# 4-Methoxycinnamaldehyde

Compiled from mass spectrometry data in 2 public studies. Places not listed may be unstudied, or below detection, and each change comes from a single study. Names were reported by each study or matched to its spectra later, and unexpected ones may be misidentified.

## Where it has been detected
- mother bulb (Corydalis yanhusuo); 1 study
- son bulb (Corydalis yanhusuo); 1 study
- fruit (Eriobotrya japonica); 1 study